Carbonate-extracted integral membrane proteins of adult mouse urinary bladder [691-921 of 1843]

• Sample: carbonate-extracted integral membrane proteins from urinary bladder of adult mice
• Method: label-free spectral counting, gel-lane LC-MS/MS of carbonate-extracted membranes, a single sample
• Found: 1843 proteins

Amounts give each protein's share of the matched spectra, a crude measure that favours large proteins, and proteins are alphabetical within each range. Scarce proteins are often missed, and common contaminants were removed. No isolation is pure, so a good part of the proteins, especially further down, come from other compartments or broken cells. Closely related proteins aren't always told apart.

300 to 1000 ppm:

| gene | protein id | description | known location |
| --- | --- | --- | --- |
| Abcb1a | P21447 | ATP-dependent translocase ABCB1 | cell membrane and apical cell membrane |
| Abcc3 | B2RX12 | ATP-binding cassette sub-family C member 3 | basolateral cell membrane and basal cell membrane |
| Abcd2 | Q61285 | ATP-binding cassette sub-family D member 2 | peroxisome |
| Abhd6 | Q8R2Y0 | Monoacylglycerol lipase ABHD6 | late endosome membrane and lysosome |
| Aco1 | P28271 | Cytoplasmic aconitate hydratase | cytoplasm and cytosol |
| Acot2 | Q9QYR9 | Acyl-coenzyme A thioesterase 2, mitochondrial | mitochondrion |
| Acsl3 | Q9CZW4 | Fatty acid CoA ligase Acsl3 | mitochondrion and peroxisome |
| Actg2 | P63268 | Actin, gamma-enteric smooth muscle | cytoplasm and cytoskeleton |
| Actr2 | P61161 | Actin-related protein 2 | cytoplasm and cytoskeleton |
| Adpgk | Q8VDL4 | ADP-dependent glucokinase | secreted |
| Agpat3 | Q9D517 | 1-acyl-sn-glycerol-3-phosphate acyltransferase gamma | endoplasmic reticulum and nucleus |
| Ahnak2 | A0A7N9VR94 | AHNAK nucleoprotein 2 |  |
| Aifm2 | Q8BUE4 | Ferroptosis suppressor protein 1 | lipid droplet and cell membrane |
| Akr1b10 | Q8BIV6 | aldose reductase |  |
| Aldh1a1 | P24549 | Aldehyde dehydrogenase 1A1 | cytoplasm and cytosol |
| Aldh4a1 | Q8CHT0 | Delta-1-pyrroline-5-carboxylate dehydrogenase, mitochondrial | mitochondrion |
| Ano1 | Q8BHY3 | Anoctamin-1 | apical cell membrane and presynapse |
| Anxa1 | P10107 | Annexin A1 | nucleus and cytoplasm |
| Anxa11 | P97384 | Annexin A11 | cytoplasm and melanosome |
| Anxa3 | O35639 | Annexin A3 |  |
| Anxa7 | Q07076 | Annexin A7 |  |
| Ap1b1 | O35643 | AP-1 complex subunit beta-1 | cytoplasmic vesicle and clathrin-coated vesicle membrane |
| Ap1g1 | P22892 | AP-1 complex subunit gamma-1 | Golgi and cytoplasmic vesicle |
| Ap2a1 | P17426 | AP-2 complex subunit alpha-1 | cell membrane and membrane |
| Ap2m1 | P84091 | AP-2 complex subunit mu | cell membrane and membrane |
| Apoe | P08226 | Apolipoprotein E | secreted and extracellular space |
| Apoh | Q01339 | Beta-2-glycoprotein 1 | secreted |
| Arf3 | P61205 | ADP-ribosylation factor 3 | Golgi and cytoplasm |
| Arfip1 | G5E8V9 | Arfaptin-1 | Golgi |
| Asah1 | Q9WV54 | Acid ceramidase | lysosome and secreted |
| Atic | Q9CWJ9 | Bifunctional purine biosynthesis protein ATIC | cytoplasm and cytosol |
| Atp1b1 | P14094 | Sodium/potassium-transporting ATPase subunit beta-1 | cell membrane and apical cell membrane |
| Atp2c1 | Q80XR2 | Calcium-transporting ATPase type 2C member 1 | Golgi |
| Atp5me | Q06185 | ATP synthase F(0) complex subunit e, mitochondrial | mitochondrion |
| Atp5mf | P56135 | ATP synthase F(0) complex subunit f, mitochondrial | mitochondrion |
| Atp8b1 | Q148W0 | Phospholipid-transporting ATPase IC | cell membrane and apical cell membrane |
| Aup1 | P70295 | Lipid droplet-regulating VLDL assembly factor AUP1 | endoplasmic reticulum and lipid droplet |
| Bag2 | Q91YN9 | BAG family molecular chaperone regulator 2 |  |
| Banf1 | O54962 | Barrier-to-autointegration factor | nucleus and chromosome |
| Bcap29 | Q61334 | B-cell receptor-associated protein 29 | endoplasmic reticulum |
| Bdh1 | Q80XN0 | D-beta-hydroxybutyrate dehydrogenase, mitochondrial | mitochondrion |
| Camk2d | Q6PHZ2 | Calcium/calmodulin-dependent protein kinase type II subunit delta | cell membrane and sarcolemma |
| Camk2g | Q923T9 | Calcium/calmodulin-dependent protein kinase type II subunit gamma | sarcoplasmic reticulum membrane |
| Cask | O70589 | Peripheral plasma membrane protein CASK | nucleus and cytoplasm |
| Cat | P24270 | Catalase | peroxisome |
| Cbr1 | P48758 | Carbonyl reductase [NADPH] 1 | cytoplasm |
| Ccdc90b | Q8C3X2 | Coiled-coil domain-containing protein 90B, mitochondrial | mitochondrion |
| Cct2 | P80314 | T-complex protein 1 subunit beta | cytoplasm |
| Cct5 | P80316 | T-complex protein 1 subunit epsilon | cytoplasm and cytoskeleton |
| Cct8 | P42932 | T-complex protein 1 subunit theta | cytoplasm and cytoskeleton |
| Cd34 | Q64314 | Hematopoietic progenitor cell antigen CD34 | membrane |
| Cd81 | P35762 | CD81 antigen | cell membrane and basolateral cell membrane |
| Cd9 | P40240 | CD9 antigen | cell membrane and membrane |
| Cdh13 | Q9WTR5 | Cadherin-13 | cell membrane and cytoplasm |
| Cds1 | P98191 | Phosphatidate cytidylyltransferase 1 | endoplasmic reticulum |
| Cfl1 | P18760 | Cofilin-1 | nucleus and cytoplasm |
| Clcc1 | Q99LI2 | Chloride channel CLIC-like protein 1 | endoplasmic reticulum |
| Clptm1 | Q8VBZ3 | Putative lipid scramblase CLPTM1 | membrane |
| Cma1 | P21844 | Chymase | secreted and cytoplasmic granule |
| Col4a1 | P02463 | Collagen alpha-1(IV) chain | secreted and extracellular space |
| Colec12 | Q8K4Q8 | Collectin-12 | membrane |
| Copb2 | O55029 | Coatomer subunit beta' | cytoplasm and cytosol |
| Coro1b | Q9WUM3 | Coronin-1B | cytoplasm and cytoskeleton |
| Cp | Q61147 | Ceruloplasmin | secreted |
| Cpa3 | P15089 | Mast cell carboxypeptidase A | cytoplasmic vesicle and secretory vesicle |
| Ctsd | P18242 | Cathepsin D | lysosome and melanosome |
| Cycs | P62897 | Cytochrome c, somatic | mitochondrion |
| Cyfip1 | Q7TMB8 | Cytoplasmic FMR1-interacting protein 1 | cytoplasm and perinuclear region |
| Cyp4f14 | Q9EP75 | Leukotriene-B4 omega-hydroxylase 3 | endoplasmic reticulum and microsome membrane |
| Cyp4f15 | Q99N18 | Cytochrome P450 CYP4F15 |  |
| Cyp51a1 | Q8K0C4 | Lanosterol 14-alpha demethylase | endoplasmic reticulum and microsome membrane |
| Dars1 | Q922B2 | Aspartate--tRNA ligase, cytoplasmic | cytoplasm |
| Dbt | P53395 | Lipoamide acyltransferase component of branched-chain alpha-keto acid dehydrogenase complex, mitochondrial | mitochondrion |
| Dhrs7b | Q99J47 | Dehydrogenase/reductase SDR family member 7B | endoplasmic reticulum |
| Dmpk | P54265 | Myotonin-protein kinase | sarcoplasmic reticulum membrane and cell membrane |
| Dpm1 | O70152 | Dolichol-phosphate mannosyltransferase subunit 1 | endoplasmic reticulum |
| Dpysl3 | Q62188 | Dihydropyrimidinase-related protein 3 | cytoplasm and cell projection |
| Efr3a | Q8BG67 | Protein EFR3 homolog A | cell membrane and cytoplasm |
| Eif3a | P23116 | Eukaryotic translation initiation factor 3 subunit A | cytoplasm and cytoskeleton |
| Eif4a1 | P60843 | Eukaryotic initiation factor 4A-I | cytoplasm and perinuclear region |
| Emilin1 | Q99K41 | EMILIN-1 | secreted and extracellular space |
| Eno3 | P21550 | Beta-enolase | cytoplasm |
| Enpep | P16406 | Glutamyl aminopeptidase | cell membrane |
| Ergic1 | Q9DC16 | Endoplasmic reticulum-Golgi intermediate compartment protein 1 | endoplasmic reticulum and Golgi |
| Esd | Q9R0P3 | S-formylglutathione hydrolase | cytoplasm and cytoplasmic vesicle |
| Etfb | Q9DCW4 | Electron transfer flavoprotein subunit beta | mitochondrion |
| F13a1 | Q8BH61 | Coagulation factor XIII A chain | cytoplasm and secreted |
| Faah | O08914 | Fatty-acid amide hydrolase 1 | endoplasmic reticulum and Golgi |
| Fads2 | Q9Z0R9 | Acyl-CoA 6-desaturase | endoplasmic reticulum |
| Fbl | P35550 | rRNA 2'-O-methyltransferase fibrillarin | nucleus and nucleolus |
| Fech | P22315 | Ferrochelatase, mitochondrial | mitochondrion |
| Fgg | Q8VCM7 | Fibrinogen gamma chain | secreted |
| Frk | Q922K9 | Tyrosine-protein kinase FRK | cytoplasm and nucleus |
| Fundc2 | Q9D6K8 | FUN14 domain-containing protein 2 | mitochondrion and nucleus |
| Gls | D3Z7P3 | Glutaminase kidney isoform, mitochondrial | mitochondrion and cytoplasm |
| Gna13 | P27601 | Guanine nucleotide-binding protein subunit alpha-13 | membrane and melanosome |
| Gpaa1 | Q9WTK3 | GPI-anchor transamidase component GPAA1 | endoplasmic reticulum |
| Gsdmc2 | Q2KHK6 | Gasdermin-C2 | cytoplasm and cytosol |
| H2-Ab1 | P14483 | H-2 class II histocompatibility antigen, A beta chain | membrane |
| H2-D1 | P01899 | H-2 class I histocompatibility antigen, D-B alpha chain | membrane |
| H2-K1 | P01901 | H-2 class I histocompatibility antigen, K-B alpha chain | membrane |
| H6pd | Q8CFX1 | GDH/6PGL endoplasmic bifunctional protein | endoplasmic reticulum |
| Hacd2 | Q9D3B1 | Very-long-chain (3R)-3-hydroxyacyl-CoA dehydratase 2 | endoplasmic reticulum |
| Hist2h2aa1 | Q6GSS7 | Histone H2A type 2-A | nucleus and chromosome |
| Hk2 | O08528 | Hexokinase-2 | mitochondrion and cytoplasm |
| Hm13 | Q9D8V0 | Signal peptide peptidase | endoplasmic reticulum and membrane |
| Hsd17b10 | O08756 | 3-hydroxyacyl-CoA dehydrogenase type-2 | mitochondrion |
| Hsd17b7 | O88736 | 3-keto-steroid reductase/17-beta-hydroxysteroid dehydrogenase 7 | endoplasmic reticulum |
| Hsdl1 | Q8BTX9 | Inactive hydroxysteroid dehydrogenase-like protein 1 | mitochondrion |
| Hsdl2 | Q2TPA8 | Hydroxysteroid dehydrogenase-like protein 2 | peroxisome and mitochondrion |
| Hspa2 | P17156 | Heat shock-related 70 kDa protein 2 | cytoplasm and cytoskeleton |
| Ikbip | Q9DBZ1 | Inhibitor of nuclear factor kappa-B kinase-interacting protein | endoplasmic reticulum |
| Irgm1 | Q60766 | Immunity-related GTPase family M protein 1 | Golgi and cell membrane |
| Itgb2 | P11835 | Integrin beta-2 | cell membrane and membrane raft |
| Itpr3 | P70227 | Inositol 1,4,5-trisphosphate-gated calcium channel ITPR3 | endoplasmic reticulum and cytoplasmic vesicle |
| Kdsr | Q6GV12 | 3-ketodihydrosphingosine reductase | endoplasmic reticulum |
| Lamp2 | P17047 | Lysosome-associated membrane glycoprotein 2 | lysosome and endosome membrane |
| Lemd2 | Q6DVA0 | LEM domain-containing protein 2 | nucleus and cytoplasm |
| Letmd1 | Q924L1 | LETM1 domain-containing protein 1 | mitochondrion and nucleus |
| Lgals3 | P16110 | Galectin-3 | cytoplasm and nucleus |
| Lpar1 | P61793 | Lysophosphatidic acid receptor 1 | cell surface and cell membrane |
| Lum | P51885 | Lumican | secreted and extracellular space |
| Lyn | P25911 | Tyrosine-protein kinase Lyn | cell membrane and nucleus |
| M6pr | P24668 | Cation-dependent mannose-6-phosphate receptor | lysosome |
| Macroh2a2 | Q8CCK0 | Core histone macro-H2A.2 | nucleus and chromosome |
| Magt1 | Q9CQY5 | Dolichyl-diphosphooligosaccharide--protein glycosyltransferase subunit MAGT1 | cell membrane and endoplasmic reticulum |
| Mff | Q6PCP5 | Mitochondrial fission factor | mitochondrion and peroxisome |
| Micos13 | Q8R404 | MICOS complex subunit MIC13 | mitochondrion |
| Micu2 | Q8CD10 | Calcium uptake protein 2, mitochondrial | mitochondrion |
| Mpz | P27573 | Myelin protein P0 | cell membrane |
| Mtco1 | P00397 | Cytochrome c oxidase subunit 1 | mitochondrion |
| Mtnd1 | P03888 | NADH-ubiquinone oxidoreductase chain 1 | mitochondrion |
| Mtx2 | O88441 | Metaxin-2 | mitochondrion |
| Myl9 | Q9CQ19 | Myosin regulatory light polypeptide 9 | cytoplasm and cytoskeleton |
| Naxd | Q9CZ42 | ATP-dependent (S)-NAD(P)H-hydrate dehydratase | mitochondrion |
| Nckap1 | P28660 | Nck-associated protein 1 | cell membrane and cell projection |
| Ndufa4 | Q62425 | Cytochrome c oxidase subunit NDUFA4 | mitochondrion |
| Ndufb4 | Q9CQC7 | NADH dehydrogenase [ubiquinone] 1 beta subcomplex subunit 4 | mitochondrion |
| Ndufb7 | Q9CR61 | NADH dehydrogenase [ubiquinone] 1 beta subcomplex subunit 7 | mitochondrion |
| Ndufb8 | Q9D6J5 | NADH dehydrogenase [ubiquinone] 1 beta subcomplex subunit 8, mitochondrial | mitochondrion |
| Ndufs4 | Q9CXZ1 | NADH dehydrogenase [ubiquinone] iron-sulfur protein 4, mitochondrial | mitochondrion |
| Ndufs5 | Q99LY9 | NADH dehydrogenase [ubiquinone] iron-sulfur protein 5 | mitochondrion |
| Ndufs6 | P52503 | NADH dehydrogenase [ubiquinone] iron-sulfur protein 6, mitochondrial | mitochondrion |
| Nipsnap2 | O55126 | Protein NipSnap homolog 2 | mitochondrion and cytoplasm |
| Nme2 | Q01768 | Nucleoside diphosphate kinase B | cytoplasm and cell projection |
| Nucb1 | Q02819 | Nucleobindin-1 | Golgi and cytoplasm |
| Oat | P29758 | Ornithine aminotransferase, mitochondrial | mitochondrion |
| Ogn | Q62000 | Mimecan | secreted and extracellular space |
| Palm | Q9Z0P4 | Paralemmin-1 | cell membrane and cell projection |
| Parl | Q5XJY4 | Presenilin-associated rhomboid-like protein, mitochondrial | mitochondrion and nucleus |
| Pecam1 | Q08481 | Platelet endothelial cell adhesion molecule | cell membrane and membrane raft |
| Pex11b | Q9Z210 | Peroxisomal membrane protein 11B | peroxisome |
| Pgam1 | Q9DBJ1 | Phosphoglycerate mutase 1 |  |
| Pgk1 | P09411 | Phosphoglycerate kinase 1 | cytoplasm and cytosol |
| Pgrmc2 | Q80UU9 | Membrane-associated progesterone receptor component 2 | membrane and nucleus |
| Pigt | Q8BXQ2 | GPI-anchor transamidase component PIGT | endoplasmic reticulum |
| Plscr3 | Q9JIZ9 | Phospholipid scramblase 3 | mitochondrion and nucleus |
| Prdx2 | Q61171 | Peroxiredoxin-2 | cytoplasm |
| Prdx3 | P20108 | Thioredoxin-dependent peroxide reductase, mitochondrial | mitochondrion and cytoplasm |
| Prdx5 | P99029 | Peroxiredoxin-5, mitochondrial | mitochondrion and cytoplasm |
| Preb | Q9WUQ2 | Guanine nucleotide-exchange factor SEC12 | endoplasmic reticulum and nucleus |
| Prom2 | Q3UUY6 | Prominin-2 | apical cell membrane and basolateral cell membrane |
| Psmc2 | P46471 | 26S proteasome regulatory subunit 7 | cytoplasm |
| Ptgr1 | Q91YR9 | Prostaglandin reductase 1 | cytoplasm |
| Ptk7 | Q8BKG3 | Inactive tyrosine-protein kinase 7 | membrane and cell junction |
| Ptpn1 | P35821 | Tyrosine-protein phosphatase non-receptor type 1 | endoplasmic reticulum |
| Rab18 | P35293 | Ras-related protein Rab-18 | endoplasmic reticulum and Golgi |
| Rab21 | P35282 | Ras-related protein Rab-21 | endoplasmic reticulum and Golgi |
| Rab25 | Q9WTL2 | Ras-related protein Rab-25 | cell membrane and cell projection |
| Rab5a | Q9CQD1 | Ras-related protein Rab-5A | cell membrane and early endosome membrane |
| Rab5b | P61021 | Ras-related protein Rab-5B | cell membrane and early endosome membrane |
| Rab8a | P55258 | Ras-related protein Rab-8A | cell membrane and Golgi |
| Rdh13 | Q8CEE7 | Retinol dehydrogenase 13 | mitochondrion |
| Rhot2 | Q8JZN7 | Mitochondrial Rho GTPase 2 | mitochondrion |
| Rnh1 | Q91VI7 | Ribonuclease inhibitor | cytoplasm and nucleus |
| Rpl13a | P19253 | Large ribosomal subunit protein uL13 | cytoplasm |
| Rpl18 | P35980 | Large ribosomal subunit protein eL18 | cytoplasm and cytosol |
| Rpl19 | P84099 | Large ribosomal subunit protein eL19 | cytoplasm |
| Rpl21 | O09167 | Large ribosomal subunit protein eL21 | cytoplasm and cytosol |
| Rpl26 | P61255 | Large ribosomal subunit protein uL24 | cytoplasm |
| Rpl35a | O55142 | Large ribosomal subunit protein eL33 | cytoplasm |
| Rpl8 | P62918 | Large ribosomal subunit protein uL2 | cytoplasm |
| Rplp0 | P14869 | Large ribosomal subunit protein uL10 | nucleus and cytoplasm |
| Rps11 | P62281 | Small ribosomal subunit protein uS17 | cytoplasm and nucleus |
| Rps13 | P62301 | Small ribosomal subunit protein uS15 | cytoplasm and nucleus |
| Rps17 | P63276 | Small ribosomal subunit protein eS17 | cytoplasm and nucleus |
| Rps18 | P62270 | Small ribosomal subunit protein uS13 | cytoplasm |
| Rps19 | Q9CZX8 | Small ribosomal subunit protein eS19 | cytoplasm and nucleus |
| Rps2 | P25444 | Small ribosomal subunit protein uS5 | cytoplasm and nucleus |
| Rps6 | P62754 | Small ribosomal subunit protein eS6 | cytoplasm and nucleus |
| Rsu1 | Q01730 | Ras suppressor protein 1 |  |
| Scara5 | Q8K299 | Scavenger receptor class A member 5 | cell membrane |
| Scfd1 | Q8BRF7 | Sec1 family domain-containing protein 1 | cytoplasm and endoplasmic reticulum |
| Sdhc | Q9CZB0 | Succinate dehydrogenase cytochrome b560 subunit, mitochondrial | mitochondrion |
| Sec11a | Q9R0P6 | Signal peptidase complex catalytic subunit SEC11A | endoplasmic reticulum |
| Serpinb6 | Q60854 | Serpin B6 | cytoplasm |
| Sgce | O70258 | Epsilon-sarcoglycan | cell membrane and sarcolemma |
| Slc12a2 | P55012 | Solute carrier family 12 member 2 | basolateral cell membrane |
| Slc12a6 | Q924N4 | Solute carrier family 12 member 6 | cell membrane and basolateral cell membrane |
| Slc16a1 | P53986 | Monocarboxylate transporter 1 | cell membrane and basolateral cell membrane |
| Slc30a9 | Q5IRJ6 | Proton-coupled zinc antiporter SLC30A9, mitochondrial | mitochondrion and nucleus |
| Slc39a7 | Q31125 | Zinc transporter SLC39A7 | endoplasmic reticulum and Golgi |
| Slc44a1 | Q6X893 | Choline transporter-like protein 1 | cell membrane and mitochondrion |
| Slc8a1 | P70414 | Sodium/calcium exchanger 1 | cell membrane |
| Smpdl3b | P58242 | Acid sphingomyelinase-like phosphodiesterase 3b | secreted and cell membrane |
| Snd1 | Q78PY7 | Staphylococcal nuclease domain-containing protein 1 | cytoplasm and nucleus |
| Snx31 | Q6P8Y7 | Sorting nexin-31 |  |
| Spcs2 | Q9CYN2 | Signal peptidase complex subunit 2 | endoplasmic reticulum |
| Stom | P54116 | Stomatin | cell membrane and cytoplasm |
| Stx5 | Q8K1E0 | Syntaxin-5 | endoplasmic reticulum and Golgi |
| Surf1 | P09925 | Surfeit locus protein 1 | mitochondrion |
| Tacstd2 | Q8BGV3 | Tumor-associated calcium signal transducer 2 | membrane |
| Tap1 | P21958 | Antigen peptide transporter 1 | endoplasmic reticulum |
| Tap2 | P36371 | Antigen peptide transporter 2 | endoplasmic reticulum |
| Tapbp | Q9R233 | Tapasin | endoplasmic reticulum |
| Tgfb1i1 | Q62219 | Transforming growth factor beta-1-induced transcript 1 protein | cell junction and focal adhesion |
| Thy1 | P01831 | Thy-1 membrane glycoprotein | cell membrane |
| Tmed3 | Q78IS1 | Transmembrane emp24 domain-containing protein 3 | endoplasmic reticulum and Golgi |
| Tmed4 | Q8R1V4 | Transmembrane emp24 domain-containing protein 4 | endoplasmic reticulum |
| Tmed7 | D3YZZ5 | Transmembrane emp24 domain-containing protein 7 |  |
| Tmt1a | Q1XG79 | UbiE1 |  |
| Tmtc3 | Q8BRH0 | Protein O-mannosyl-transferase TMTC3 | membrane and endoplasmic reticulum |
| Tor1aip1 | Q921T2 | Torsin-1A-interacting protein 1 | nucleus |
| Tubb5 | P99024 | Tubulin beta-5 chain | cytoplasm and cytoskeleton |
| Tubb6 | Q922F4 | Tubulin beta-6 chain | cytoplasm and cytoskeleton |
| Txndc5 | Q91W90 | Thioredoxin domain-containing protein 5 | endoplasmic reticulum |
| Uqcrq | Q9CQ69 | Cytochrome b-c1 complex subunit 8 | mitochondrion |
| Vapb | Q9QY76 | Vesicle-associated membrane protein-associated protein B | endoplasmic reticulum |
| Vps45 | P97390 | Vacuolar protein sorting-associated protein 45 | Golgi and endosome membrane |
| Vwa5a | Q99KC8 | von Willebrand factor A domain-containing protein 5A |  |
| Ywhah | P68510 | 14-3-3 protein eta | cytoplasm |